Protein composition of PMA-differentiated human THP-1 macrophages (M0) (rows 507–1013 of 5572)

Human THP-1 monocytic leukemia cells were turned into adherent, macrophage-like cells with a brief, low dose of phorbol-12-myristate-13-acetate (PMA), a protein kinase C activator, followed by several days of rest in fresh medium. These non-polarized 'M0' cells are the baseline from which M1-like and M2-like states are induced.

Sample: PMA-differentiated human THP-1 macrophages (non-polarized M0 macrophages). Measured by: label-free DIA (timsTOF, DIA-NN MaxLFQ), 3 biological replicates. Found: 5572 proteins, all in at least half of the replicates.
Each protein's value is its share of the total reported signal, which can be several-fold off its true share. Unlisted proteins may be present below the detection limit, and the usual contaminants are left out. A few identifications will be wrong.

PLIN2: 0.035%; TMOD3: 0.035%; PGRMC2: 0.035%; UBE2I: 0.034%; COPB1: 0.034%; SND1: 0.034%; ESYT1: 0.034%; TXNDC17: 0.034%; SNRNP70: 0.034%; PSMA2: 0.034%; VPS26A: 0.034%; COPB2: 0.034%; HP1BP3: 0.034%; DLAT: 0.034%; CHI3L1: 0.034%; TRIM28: 0.034%; PCMT1: 0.033%; RBM8A: 0.033%; SCPEP1: 0.033%; TXNDC12: 0.033%; ECHS1: 0.033%; FABP3: 0.033%; EIF3J: 0.033%.
ETFA: 0.033%; ARF1: 0.033%; PSMB2: 0.033%; HADH: 0.032%; GLS: 0.032%; IVD: 0.032%; LSM6: 0.032%; SRP14: 0.032%; HMGB3: 0.032%; TSN: 0.032%; KHDRBS1: 0.032%; PLOD3: 0.032%; PSMD8: 0.032%; HNRNPUL2: 0.032%; ACLY: 0.032%; MAGOH/MAGOHB: 0.032%; MYDGF: 0.032%; PRPF19: 0.032%; MMP14: 0.032%; DDT: 0.032%; PGLS: 0.032%; PSMC1: 0.032%; PDXK: 0.032%.
HSPA1A/HSPA1B: 0.032%; EWSR1: 0.031%; UPP1: 0.031%; AP2S1: 0.031%; ERMP1: 0.031%; OCIAD1: 0.031%; PLEKHO2: 0.031%; PABPC4: 0.031%; PSMC3: 0.031%; MESD: 0.031%; PGRMC1: 0.031%; SEC11A: 0.031%; CTSA: 0.03%; MAPRE1: 0.03%; ARHGAP1: 0.03%; IDH1: 0.03%; GSS: 0.03%; CAPNS1: 0.03%; CORO1B: 0.03%; PCCB: 0.03%; PDHB: 0.03%; CACYBP: 0.03%; CDC37: 0.03%.
ESD: 0.03%; C3: 0.03%; PPCS: 0.03%; GARS1: 0.03%; NACA: 0.03%; PPP2R1A: 0.03%; CLCN7: 0.03%; EPHX1: 0.03%; RAB6A: 0.029%; ALYREF: 0.029%; SAP18: 0.029%; ACO2: 0.029%; MAPK1: 0.029%; ATP6V1B2: 0.029%; TOMM40: 0.029%; MT-ATP6: 0.029%; CUTA: 0.029%; SAR1A: 0.029%; PSMB6: 0.029%; HSD17B12: 0.029%; SUMO2: 0.029%; COMT: 0.029%; AIFM1: 0.029%.
YKT6: 0.029%; HLA-A: 0.029%; TXNRD1: 0.029%; RPS17: 0.029%; UBA3: 0.029%; ME2: 0.029%; NDUFB4: 0.028%; NIBAN2: 0.028%; SSBP1: 0.028%; CA2: 0.028%; STRAP: 0.028%; H1-0: 0.028%; AK3: 0.028%; PDCD6: 0.028%; TYMP: 0.028%; RALY: 0.028%; EPRS1: 0.028%; COPZ1: 0.028%; CKAP4: 0.028%; GMFB: 0.027%; RARS1: 0.027%; PSMC2: 0.027%; TMEM167A: 0.027%.
COX5A: 0.027%; PSMC5: 0.027%; RBBP4: 0.027%; C5AR1: 0.027%; PTPRC: 0.027%; IPO5: 0.027%; CMPK1: 0.027%; RUVBL1: 0.027%; PRKDC: 0.027%; DAZAP1: 0.027%; NQO1: 0.027%; ELAVL1: 0.027%; PSMD11: 0.027%; CRABP2: 0.026%; RAB21: 0.026%; GNPDA1: 0.026%; ME1: 0.026%; ATIC: 0.026%; LSP1: 0.026%; NUDT5: 0.026%; CBR1: 0.026%; TBCK: 0.026%, found in 2 of 3; AP1B1: 0.026%.
SLC25A20: 0.026%; ANXA6: 0.026%; ITGB1: 0.026%; ACOT1: 0.026%; MRPL12: 0.026%; EFTUD2: 0.026%; SNX3: 0.026%; MYO1E: 0.026%; CYBB: 0.026%; UQCRC2: 0.026%; RPS10: 0.026%; NANS: 0.026%; SF3B3: 0.026%; SNRPA: 0.025%; RPL28: 0.025%; API5: 0.025%; AP2B1: 0.025%; ACP1: 0.025%; THRAP3: 0.025%; OGDH: 0.025%; EIF2S3: 0.025%; PCCA: 0.025%; NDUFA4: 0.025%.
ANPEP: 0.025%; USP14: 0.025%; SNRPGP15/SNRPG: 0.025%; UQCRH: 0.025%; WDR11: 0.025%; ATP5PF: 0.025%; AKR1B1: 0.025%; LAMTOR1: 0.025%; C1QBP: 0.025%; CYB5B: 0.025%; VPS29: 0.025%; SRPRA: 0.025%; HMGB2: 0.025%; GRB2: 0.025%; SUCLA2: 0.025%; HPCAL1: 0.025%; SARNP: 0.025%; RAP1B: 0.024%; TMEM43: 0.024%; ADH5: 0.024%; DDB1: 0.024%; PLIN3: 0.024%; VASP: 0.024%.
DPYSL2: 0.024%; SNX27: 0.024%; FLNB: 0.024%; RSL1D1: 0.024%; DIABLO: 0.024%; KIF5B: 0.024%; RAB8A: 0.024%; LIPA: 0.024%; PSMD6: 0.024%; NAXE: 0.024%; UFC1: 0.024%; CHCHD3: 0.024%; PSMC4: 0.024%; APOBR: 0.023%; DPM1: 0.023%; GPX1: 0.023%; UGGT1: 0.023%; VTA1: 0.023%; SRSF9: 0.023%; PTPN6: 0.023%; SF3B1: 0.023%; COPE: 0.023%; SPCS3: 0.023%.
TIMM13: 0.023%; DPP3: 0.023%; CDV3: 0.023%; EIF3K: 0.023%; PLEC: 0.023%; GNAI3: 0.023%; PFDN6: 0.023%; NPEPPS: 0.023%; SF3B2: 0.023%; ERAP1: 0.023%; PFKL: 0.023%; ASB6: 0.023%; NAPA: 0.023%; POR: 0.023%; PSMD13: 0.023%; SEC63: 0.023%; RTN3: 0.023%; VDAC3: 0.023%; PACSIN2: 0.023%; ZNF207: 0.023%; PSMD1: 0.023%; NOP56: 0.023%; HNRNPR: 0.023%.
TCIRG1: 0.023%; GBA1: 0.023%; ADSS2: 0.022%; DARS1: 0.022%; NDUFV2: 0.022%; HLA-C: 0.022%; NOMO2: 0.022%; TMX3: 0.022%; RUVBL2: 0.022%; NDUFA2: 0.022%; NUP205: 0.022%; PSMB9: 0.022%; PSMD4: 0.022%; FCER1G: 0.022%; PABPC1: 0.022%; EIF4A2: 0.022%; PI4K2A: 0.022%; IDH3G: 0.022%; CAND1: 0.022%; ATP6V1G1: 0.022%; SRPRB: 0.022%; KARS1: 0.022%; SNX2: 0.022%.
SKP1: 0.022%; TMX1: 0.022%; PSMD7: 0.022%; B2M: 0.022%; KCNAB2: 0.022%; ELOB: 0.022%; HNRNPH2: 0.022%; IDH3B: 0.022%; ACSL1: 0.022%; STT3B: 0.022%; LYPLA1: 0.022%; DNAJC5: 0.022%; PSMB4: 0.022%; DNM2: 0.022%; UBE2L3: 0.022%; HNRNPUL1: 0.022%; BUB3: 0.021%; LRPPRC: 0.021%; PPIH: 0.021%; PSMD12: 0.021%; FUBP1: 0.021%; RAB31: 0.021%; EFHD2: 0.021%.
ERH: 0.021%; NDUFV1: 0.021%; PC: 0.021%; SLC25A11: 0.021%; HNRNPH3: 0.021%; AARS1: 0.021%; EIF4G1: 0.021%; SSRP1: 0.021%; PSMD3: 0.021%; PRDX4: 0.021%; EIF3C: 0.021%; RCC1: 0.021%; SLC30A7: 0.021%; UQCRQ: 0.021%; SDHB: 0.021%; SEC13: 0.021%; TGFB1: 0.021%; PSMD14: 0.021%; RALA: 0.021%; PRX: 0.021%, found in 2 of 3; CSE1L: 0.021%; UQCRB: 0.021%; EIF1: 0.021%.
KMT2D: 0.021%, found in 2 of 3; PRMT1: 0.021%; SLC3A2: 0.021%; SAFB: 0.02%; LSM8: 0.02%; MAP4: 0.02%; CNPY3: 0.02%; DYNC1H1: 0.02%; PNPO: 0.02%; VMA21: 0.02%; PAICS: 0.02%; RAC1: 0.02%; UFL1: 0.02%; SDHA: 0.02%; MAGT1: 0.02%; GPD1: 0.02%; BZW1: 0.02%; BROX: 0.02%; TMED5: 0.02%; COPG1: 0.02%; CD44: 0.02%; RPS15: 0.02%; LSM4: 0.02%.
WARS1: 0.02%; CPSF6: 0.02%; HMGA2: 0.02%; SLC25A1: 0.02%; PEX11B: 0.02%; CBX3: 0.02%; YARS1: 0.02%; PPA2: 0.02%; CLPX: 0.02%; TMT1B: 0.02%; ADK: 0.02%; ARL6IP5: 0.02%; PFDN2: 0.02%; UBA2: 0.02%; SLC37A2: 0.02%; RPL29: 0.02%; AIMP2: 0.02%; CHMP1B: 0.02%; UBE2D3/UBE2D2: 0.02%; AP2M1: 0.02%; DNAJA2: 0.02%; SERBP1: 0.02%; FARSB: 0.02%.
ADAM10: 0.02%; NCEH1: 0.02%; EIF2S2: 0.019%; EIF3I: 0.019%; SCAMP3: 0.019%; ATP6V1H: 0.019%; RHOG: 0.019%; RPS23: 0.019%; SUCLG1: 0.019%; RAB8B: 0.019%; HMGN1: 0.019%; ACADVL: 0.019%; MECR: 0.019%; NPL: 0.019%; RNPEP: 0.019%; NDUFA13: 0.019%; RPL38: 0.019%; PSMD2: 0.019%; FKBP3: 0.019%; PGAM5: 0.019%; TBCA: 0.019%; HSPH1: 0.019%; EIF1AX: 0.019%.
TXNDC5: 0.019%; SFXN1: 0.019%; BCLAF1: 0.019%; SRRT: 0.019%; NSDHL: 0.019%; LMNB2: 0.019%; SRI: 0.019%; SNRNP200: 0.019%; PRMT5: 0.019%; PREP: 0.019%; RPS24: 0.019%; LSM2: 0.019%; IARS1: 0.019%; UGP2: 0.019%; PPP1CA: 0.019%; PDCD6IP: 0.019%; TIMM50: 0.019%; DHRS7: 0.019%; CYFIP1: 0.018%; CRTAP: 0.018%; PPA1: 0.018%; DDX1: 0.018%; EIF3F: 0.018%.
GPD2: 0.018%; DCXR: 0.018%; DKC1: 0.018%; TMEM33: 0.018%; MTCH2: 0.018%; ANXA7: 0.018%; MTHFD1: 0.018%; IARS2: 0.018%; GNB2: 0.018%; CEPT1: 0.018%; EBP: 0.018%; IGF2BP1: 0.018%; CAPN1: 0.018%; HARS1: 0.018%; DHX15: 0.018%; AIMP1: 0.018%; DNM1L: 0.018%; PSMB8: 0.018%; TPT1: 0.018%; LYPLAL1: 0.018%; QKI: 0.018%; HK1: 0.018%; TFRC: 0.018%.
ECI1: 0.018%; PDLIM2: 0.018%, found in 2 of 3; GLUL: 0.018%; GM2A: 0.018%; NUCB1: 0.018%; PLOD1: 0.018%; NT5E: 0.018%; LPCAT2: 0.018%; BABAM2: 0.018%; VPS16: 0.018%; LAMTOR3: 0.018%; GAR1: 0.018%; MCTS1: 0.017%; EIF5: 0.017%; HS2ST1: 0.017%; MTX1: 0.017%; ACSL3: 0.017%; CERS2: 0.017%; PCK2: 0.017%; RAP2C: 0.017%; DNAJC8: 0.017%; SNX5: 0.017%; IER3IP1: 0.017%.
GALNT2: 0.017%; ITGAX: 0.017%; PAK2: 0.017%; FASN: 0.017%; DEK: 0.017%; DNAJC7: 0.017%; PSME3: 0.017%; TM9SF4: 0.017%; NDUFS1: 0.017%; ARL1: 0.017%; RPL37A: 0.017%; SRM: 0.017%; SPCS2: 0.017%; TAOK3: 0.017%; TM9SF3: 0.017%; GSR: 0.017%; TUBB6: 0.017%; PSMC6: 0.017%; REEP5: 0.017%; SMAP2: 0.017%; XPO1: 0.017%; ETF1: 0.017%; RAB7B: 0.017%.
TRA2B: 0.017%; MANF: 0.017%; GLRX3: 0.017%; MYO6: 0.017%; IL4I1: 0.017%; RTCB: 0.017%; ADPGK: 0.017%; PPP2CA: 0.017%; ARHGEF2: 0.017%; SERPINH1: 0.017%; VPS4B: 0.017%; ACAD9: 0.017%; PCYOX1: 0.017%; RPS29: 0.017%; VAMP8: 0.017%; TMEM109: 0.017%; CCDC47: 0.017%; NOP2: 0.016%; ACP2: 0.016%; RBM39: 0.016%; ARGLU1: 0.016%; RAD23B: 0.016%; RCC2: 0.016%.
NDUFA10: 0.016%; NUDT21: 0.016%; TAP1: 0.016%; UQCR10: 0.016%; SCCPDH: 0.016%; EVL: 0.016%; FAH: 0.016%; AFG3L2: 0.016%; ADAR: 0.016%; RTRAF: 0.016%; HMGCL: 0.016%; GALM: 0.016%; PRKAR1A: 0.016%; PRKCD: 0.016%; ABCF1: 0.016%; AKR7A2: 0.016%; RANBP1: 0.016%; PHF5A: 0.016%; CAPRIN1: 0.016%; VPS25: 0.016%; GET3: 0.016%; USO1: 0.016%; SEC31A: 0.016%.
MAT2B: 0.016%.